PRRC2B (Proline rich coiled-coil 2B) in Gallus gallus

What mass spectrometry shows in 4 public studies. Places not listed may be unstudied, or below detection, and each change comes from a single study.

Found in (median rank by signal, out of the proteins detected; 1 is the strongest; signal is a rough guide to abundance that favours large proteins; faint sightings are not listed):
brain — rank 1700 of 6300 (1 study)
midbrain — rank 3000 of 5800 (1 study)
chondrogenic micromass culture — rank 3800 of 5900 (1 study)

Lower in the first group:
day 6 vs day 1 of chondrogenic culture — chondrogenic micromass cultures from chicken embryonic limb bud chondroprogenitor cells — 1.8-fold (n=3)

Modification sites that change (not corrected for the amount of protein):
S1124+S1128 phosphorylation (A0A3Q2UAD0): cold storage at 16 °C for 1 day vs fresh — chicken embryos (blastoderm) — 2-fold lower (n=3)
S1124+S1128 phosphorylation (A0A3Q2UAD0): diapause (cold storage at 16 °C for about a week) vs fresh — chicken embryos (blastoderm) — 2.4-fold lower (n=3)
S1474+S1478 phosphorylation (A0A3Q2UAD0): 4 h incubation at 37.8 °C vs diapause — chicken embryos (blastoderm) — 1.6-fold lower (n=3)
S419 phosphorylation (A0A3Q2UAD0): cold storage at 16 °C for 1 day vs fresh — chicken embryos (blastoderm) — 1.4-fold lower (n=3)
S419 phosphorylation (A0A3Q2UAD0): diapause (cold storage at 16 °C for about a week) vs fresh — chicken embryos (blastoderm) — 1.4-fold lower (n=3)
S986 phosphorylation (A0A3Q2UAD0): 4 h incubation at 37.8 °C vs diapause — chicken embryos (blastoderm) — 1.3-fold lower (n=3)